Os07g0608400 (PHD finger protein ALFIN-LIKE 9), Oryza sativa

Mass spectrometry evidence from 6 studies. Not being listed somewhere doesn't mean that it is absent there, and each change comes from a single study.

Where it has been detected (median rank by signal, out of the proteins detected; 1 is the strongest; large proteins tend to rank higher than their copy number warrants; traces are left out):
leaf	#1900 of 6200 (5 studies, 610 to 3800)
leaf (Oryza sativa with Magnaporthe oryzae)	#1300 of 2300 (1 study)
shoot (Oryza sativa with Rhizoctonia solani)	#1800 of 4300 (1 study)
shoot	#2600 of 4300 (1 study)

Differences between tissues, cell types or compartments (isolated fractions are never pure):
seed vs leaf — Oryza sativa — 4.3× lower (n=3)